# C1orf226 (Uncharacterized protein C1orf226), Homo sapiens

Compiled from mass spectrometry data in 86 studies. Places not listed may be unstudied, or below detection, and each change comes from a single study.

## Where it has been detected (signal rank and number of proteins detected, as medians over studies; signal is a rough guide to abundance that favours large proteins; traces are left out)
* 2-cell embryo | no. 2200 of 6100 (1 study)
* glomerulus | no. 1200 of 1900 (1 study)
* MIA PaCa-2 cells | no. 2700 of 6900 (2 studies, 2200 to 3200)
* germinal vesicle oocytes | no. 2800 of 6000 (1 study)
* iPSC-derived retinal pigment epithelium | no. 3100 of 7600 (1 study)
* LGG275 astrocytoma cells | no. 2600 of 5300 (1 study)
* iPSC-derived astrocytes (Homo sapiens with JC polyomavirus) | no. 3300 of 7600 (1 study)
* breast tumor | no. 2800 of 4900 (1 study)
* SW1463 cells | no. 3800 of 8600 (1 study)
* Flp-In T-REx 293 cells | no. 4000 of 8300 (1 study)
* induced pluripotent stem cells | no. 3900 of 7900 (7 studies, 3200 to 5500)
* iPSC-derived cardiac cells | no. 3700 of 6800 (1 study)
* colon organoids | no. 3700 of 6800 (1 study)
* iPSC-derived midbrain progenitor cells | no. 3700 of 6700 (1 study)
* hepatocytes | no. 3300 of 5100 (1 study)
* VL-17A cells | no. 3600 of 6100 (1 study)
* Huh7 cells | no. 4200 of 7200 (1 study)
* HEL92.1.7 cells | no. 3900 of 5800 (1 study)
* ovarian clear cell carcinoma cells | no. 4000 of 6100 (1 study)
* HepG2 cells | no. 4700 of 8200 (6 studies, 3300 to 5300)
* LS180 cells | no. 5400 of 11000 (1 study)
* HPAC cells | no. 4200 of 6100 (1 study)
* embryonic stem cells | no. 4600 of 7100 (4 studies, 3500 to 5000)
* MCF7 cells | no. 5000 of 7900 (4 studies, 4500 to 5600)
* HEK293 cells | no. 5200 of 8100 (5 studies, 3000 to 6200)
* MCF7 and T47D cells | no. 5000 of 7400 (1 study)
* Ewing sarcoma cells | no. 5100 of 7300 (1 study)
* NCI-H1975 cells | no. 5500 of 7900 (1 study)
* ovarian tumor | no. 5900 of 8900 (1 study)
* SK-MEL-2 cells | no. 5600 of 8000 (1 study)
* PANC-1 cells | no. 5800 of 8400 (1 study)
* 1321N1 cells | no. 6900 of 11000 (1 study)
* prostate cancer cells | no. 6600 of 9600 (1 study)
* MDA-MB-468 cells | no. 7000 of 11000 (1 study)

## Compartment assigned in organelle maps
* mitochondrial matrix | HCC827 cells, NCI-H322 cells, U251 cells
* mitochondrion | NCI-H1568 cells, NCI-H1975 cells, NCI-H2009 cells

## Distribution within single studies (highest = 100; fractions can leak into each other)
* biliary tract cancer cell lines 100, endometrium cancer cell lines 99, large intestine cancer cell lines 68, urinary tract cancer cells 64, down to autonomic ganglia cancer cell lines 16
* MCF7 cells 100, HCC1937 cells 93, HCC70 cells 59, LCC2 cells 58, down to HCC1954 cells 31
* MCF7 cells 100, CAL-51 cells 65, HCC1143 cells 50, HCC1419 cells 41, down to MDA-MB-157 cells 28
* HCC1599 cells 100, HCC1937 cells 85, MDA-MB-468 cells 52, MDA-MB-231 cells 48, down to MDA-MB-453 cells 28

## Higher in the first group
* adrenal gland tissue from children; adrenocortical tumour vs normal adrenal tissue: 1.8× (n=32)
* human HCT-116 colon cancer cells; CB039 (24 h) vs DMSO: 1.6× (n=4)
* human HEK293T cells; chronic heat stress 39 °C for 4 days vs 37 °C, Hsp90α knockout: 1.7× (n=3)
* human HEK293T cells; chronic heat stress 39 °C for 4 days vs 37 °C, Hsp90β knockout: 1.7× (n=3)
* human induced pluripotent stem cells 201B7 vs human dermal fibroblasts HDF1388 in culture; iPSC 201B7 vs parental dermal fibroblasts: quantified only in iPSC (n=3)
* human KOLF2.1J iPSCs differentiated into neurons in culture; day 7 of neuronal differentiation vs undifferentiated iPSCs: 3.8× (n=5)
* human KOLF2.1J iPSCs differentiated into neurons in culture; day 10 of neuronal differentiation vs undifferentiated iPSCs: 4.3× (n=5)
* human KOLF2.1J iPSCs differentiated into neurons in culture; day 14 of neuronal differentiation vs undifferentiated iPSCs: 5.5× (n=5)
* human KOLF2.1J iPSCs differentiated into neurons in culture; day 21 of neuronal differentiation vs undifferentiated iPSCs: 7.1× (n=5)
* human KOLF2.1J iPSCs differentiated into neurons in culture; day 28 of neuronal differentiation vs undifferentiated iPSCs: 7.1× (n=5)
* human PANC-1 pancreatic cancer cells; RMC-7977 (168 h) vs DMSO: 2.5× (n=3)

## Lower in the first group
* 10-week cortical organoids differentiated from human induced pluripotent stem cells vs human induced pluripotent stem cells (UCLiOO017-A-1 line); cortical organoids (IDMA medium) vs undifferentiated iPSCs: quantified only in iPSC (n=3)
* cultured human cells; covalent PIN1 inhibitor CL41 vs DMSO: 1.4× (n=2)
* cultured human cells; covalent PIN1 inhibitor CL71 vs DMSO: 1.6× (n=2)
* cultured human cells; covalent PIN1 inhibitor CL74 vs DMSO: 1.6× (n=2)
* embryoid bodies differentiated from human HS980 embryonic stem cells vs human HS980 embryonic stem cells; embryoid body differentiation vs undifferentiated stem cells: 1.8× (n=3)
* human HEK293T cells; MG132 vs DMSO in cysteine-free medium: 2.1× (n=4)
* human HT29 colorectal cancer cells; PHD2 and GSTP1 double knockout vs control: 1.6× (n=3)
* H9 human embryonic stem cells differentiating into induced neurons by NGN2 induction; day 1 vs day 0 of neuronal differentiation: 1.8× (n=2)
* H9 human embryonic stem cells differentiating into induced neurons by NGN2 induction; day 2 vs day 0 of neuronal differentiation: 2.2× (n=2)
* H9 human embryonic stem cells differentiating into induced neurons by NGN2 induction; day 4 vs day 0 of neuronal differentiation: 3.7× (n=2)
* H9 human embryonic stem cells differentiating into induced neurons by NGN2 induction; day 6 vs day 0 of neuronal differentiation: 4.3× (n=2); this study has 3 more such comparisons
* small extracellular vesicles from the supernatant of human iPSC-derived astrocytes; JC polyomavirus infection (day 28) vs mock infection: 2.2× (n=4)
* small extracellular vesicles from the supernatant of human iPSC-derived astrocytes; TNFα and IL-1β stimulation (14 days) vs unstimulated: 2.1× (n=5)
* human Ff-I01 iPSCs differentiated into hepatocyte-like cells in 2D culture; day 4 of differentiation vs day 0 iPSCs: 3.2× (n=2)
* human Ff-I01 iPSCs differentiated into hepatocyte-like cells in 2D culture; day 7 of differentiation vs day 0 iPSCs: 2.7× (n=3)
* human Ff-I01 iPSCs differentiated into hepatocyte-like cells in 2D culture; day 9 of differentiation vs day 0 iPSCs: 2.8× (n=3)
* human Ff-I01 iPSCs differentiated into hepatocyte-like cells in 2D culture; day 11 of differentiation vs day 0 iPSCs: 4.3× (n=3)
* human Ff-I01 iPSCs differentiated into hepatocyte-like cells in 2D culture; day 13 of differentiation vs day 0 iPSCs: 2.9× (n=3)
* human MCF7 breast cancer cells; long-term estrogen-deprived (LTED) vs parental, both serum-starved and unstimulated: 20× (n=3)
* human MCF7 breast cancer cells; tamoxifen-resistant (TAMR) vs parental, both serum-starved and unstimulated: quantified only in parental 0 min (n=3)
* human MCF7 breast cancer cells; long-term estrogen deprivation vs parental regular medium: 4.7× (n=3)
* human ReNcell neural stem cells differentiated into neurons; day 18 vs day 0 of neuronal induction, 2D culture: 1.6× (n=2)
* human ReNcell neural stem cells differentiated into neurons; day 8 vs day 0 of neuronal induction, 3D culture: 1.7× (n=2)
* human ReNcell neural stem cells differentiated into neurons; day 18 vs day 0 of neuronal induction, 3D culture: 2.8× (n=2)
* human induced pluripotent stem cell-derived retinal pigment epithelium monolayers; 48 h after enzymatic dissociation vs undissociated monolayer: 1.3× (n=3)

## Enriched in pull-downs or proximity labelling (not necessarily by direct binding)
* anti-HA pull-downs from human cultured cells arrested in mitosis with nocodazole and treated with BI-2536; PLK1-3HA pull-down vs control pull-down: 95× (n=6)
* streptavidin pull-downs of biotinylated proteins from human HEK293 Flp-In T-REx cells expressing FLAG-TurboID constructs; RNPS1 C-terminal deletion-TurboID vs NLS-TurboID control: quantified only in RNPS1 DelC (n=4)
* streptavidin pull-downs from human Flp-In T-REx HEK293 cells expressing BirA* fusion proteins, treated with tetracycline and biotin; EPHB6-BirA*-FLAG pull-down vs YFP-BirA*-FLAG control: quantified only in EPHB6 bait (n=3)
* streptavidin pull-downs of biotinylated proteins from human HEK293 cells; TurboID-CFTR WT pull-down vs non-transfected cells: quantified only in TurboID-CFTR WT (n=4)
* anti-FLAG pull-downs from human HEK293T cells; FLAG-SCRIB pull-down vs control pull-down: quantified only in SCRIB bait (n=9)
* streptavidin pull-downs from human HEK293T cells; miniTurbo-CSNK1G1 (30 min biotin) vs miniTurbo-V5 alone (60 min biotin): quantified only in CK1γ1 bait (n=3)
* streptavidin pull-downs from human HEK293T cells; miniTurbo-CSNK1G3 (30 min biotin) vs miniTurbo-V5 alone (60 min biotin): quantified only in CK1γ3 bait (n=3)
* native mononucleosome chromatin immunoprecipitates from human HEK293T cells; VPS72 antibody IP vs GFP antibody IP: quantified only in VPS72 IP (n=2)
* streptavidin pull-downs from human HEK293 T-REx cells expressing BirA*-FLAG fusions, induced with tetracycline and treated with biotin; EPHA2-BirA*-FLAG BioID vs YFP-BirA*-FLAG control: quantified only in EPHA2 BioID (n=3)
* anti-AAK1 immunoprecipitates from human hTERT RPE1 cells; anti-AAK1 IP from wild-type vs AAK1 knockout cells: 8.4× (n=4)
* immunoprecipitates from human induced pluripotent stem cells; anti-G9a pull-down vs control IgG pull-down: quantified only in G9a IP (n=3, technical repeats)

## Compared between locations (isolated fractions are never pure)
* Homo sapiens; hepatic stellate cells vs hepatocytes: quantified only in Hepatocytes (n=3)
* sorted cells of the IDH1-mutant astrocytoma-derived line LGG275 after growth factor withdrawal; CD44-negative GLAST-negative oligodendrocyte-like cells vs CD44-positive GLAST-positive astrocyte-like cells: quantified only in astrocyte-like (n=3)
* Homo sapiens; liver sinusoidal endothelial cells vs hepatocytes: quantified only in Hepatocytes (n=3)

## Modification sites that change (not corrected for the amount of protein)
* S18 phosphorylation (A1L170): human 5637 bladder cancer cells; hypoxia and glucose deprivation vs normoxia and glucose-replete: 3.1× higher (n=3)
* S18 phosphorylation (A1L170): human HCT116 cells; Salmonella infection (30 min) vs uninfected: 1.7× higher (n=3)
* S18 phosphorylation (A1L170): human MCF7 breast cancer cells; long-term estrogen-deprived (LTED) vs parental, both serum-starved and unstimulated: 5.6× lower (n=3)
* S18 phosphorylation (A1L170): human MCF7 breast cancer cells; tamoxifen-resistant (TAMR) vs parental, both serum-starved and unstimulated: 18× lower (n=3)
* S18 phosphorylation (A1L170): human MIA PaCa-2 pancreatic cancer cells; MRTX1257 (24 h) vs DMSO: 2.3× higher (n=4)
* S18 phosphorylation (A1L170): human ML-1 cells; 10% serum (10 min) vs untreated: 3.6× lower (n=4)
* S18 phosphorylation (A1L170): human OVCAR5 ovarian cancer cells; cisplatin for 24 h vs untreated, V5-CT45 cells: 2.4× lower (n=4)
* S198 phosphorylation (A1L170): human MCF7 breast cancer cells; long-term estrogen-deprived (LTED) vs parental, both serum-starved and unstimulated: 8.4× lower (n=3)
* S198 phosphorylation (A1L170): human PANC-1 pancreatic carcinoma cells; vvDD-IL2 vaccinia virus infection vs mock: 3.7× lower (n=4)
* S207 phosphorylation (A1L170): human PANC-1 pancreatic carcinoma cells; vvDD-IL2 vaccinia virus infection vs mock: 1.8× higher (n=4)
* S222 phosphorylation (A1L170): human ACHN kidney cancer cells with RICTOR shRNA vs human ACHN kidney cancer cells with scrambled shRNA; RICTOR shRNA vs scrambled shRNA, both not irradiated: 2.4× higher (n=4)
* S222 phosphorylation (A1L170): human HepG2 cells; 10% serum (10 min) vs untreated: 2.6× lower (n=4)
* S222 phosphorylation (A1L170): human T47D breast cancer cells; BYL719-resistant pools vs parental sensitive cells: 3.1× higher (n=3)
* S222 and/or S223 phosphorylation (A1L170): human MM.1S multiple myeloma cells; z-VAD-FMK added to carfilzomib vs carfilzomib alone: 2.1× higher (n=3)
* S223 phosphorylation (A1L170): human H1944 lung adenocarcinoma cells grown after hormone deprivation; hydrocortisone (2.75 µM, 48 h) vs vehicle: 2.5× lower (n=3)
* S223 phosphorylation (A1L170): human HaCaT cells; 10% serum (10 min) vs untreated: 2.2× lower (n=4)
* S223 phosphorylation (A1L170): human MCF7 breast cancer cells; long-term estrogen-deprived (LTED) vs parental, both serum-starved and unstimulated: 8.9× lower (n=3)
* S223 phosphorylation (A1L170): human T47D breast cancer cells; BYL719-resistant pools vs parental sensitive cells: 3× higher (n=3)
* S223 phosphorylation (A1L170): human U251 glioblastoma cells; 10 µM ALGERNON (72 h) vs untreated: 2.5× lower (n=4)
* S225 phosphorylation (A1L170): human ACHN kidney cancer cells with RICTOR shRNA vs human ACHN kidney cancer cells with scrambled shRNA; RICTOR shRNA vs scrambled shRNA, both not irradiated: 2.4× higher (n=4)
* S225 phosphorylation (A1L170): human ACHN kidney cancer cells with RICTOR shRNA vs human ACHN kidney cancer cells with scrambled shRNA; RICTOR shRNA vs scrambled shRNA, both after ionizing irradiation: 2.4× higher (n=4)
* S235 phosphorylation (A1L170): human BT-474 cells; 10% serum (10 min) vs untreated: 19× lower (n=4)
* S244 phosphorylation (A1L170): human HaCaT cells; 10% serum (10 min) vs untreated: 35× lower (n=4)
* S249 phosphorylation (A1L170): human MIA PaCa-2 pancreatic cancer cells; MRTX1257 (24 h) vs DMSO: 1.3× higher (n=4)
* S258 phosphorylation (A1L170): human MCF7 breast cancer cells; long-term oestrogen deprivation (LTED) vs estradiol-supplemented wild type: 3.2× lower (n=3)
* S258 phosphorylation (A1L170): human ML-1 cells; 10% serum (10 min) vs untreated: 2.1× higher (n=4)
* S258 phosphorylation (A1L170): human pluripotent stem cells differentiating into cerebral organoids; 4 days vs 0 min of differentiation: 1.4× higher (n=4)
* S258 phosphorylation (A1L170): human pluripotent stem cells differentiating into cerebral organoids; 8 days vs 0 min of differentiation: 1.8× higher (n=4)
* S30 phosphorylation (A1L170): human ML-1 cells; 10% serum (10 min) vs untreated: 6.2× higher (n=4)
* S47 phosphorylation (A1L170): human HepG2 cells; 10% serum (10 min) vs untreated: 1.6× lower (n=4)
* S72 phosphorylation (A1L170): human BT-474 cells; 10% serum (10 min) vs untreated: 26× lower (n=4)
* S73 phosphorylation (A1L170): human BT-474 cells; 10% serum (10 min) vs untreated: 1.8× lower (n=4)
* S73 phosphorylation (A1L170): human MCF7 breast cancer cells; long-term estrogen-deprived (LTED) vs parental, both serum-starved and unstimulated: 9.3× lower (n=3)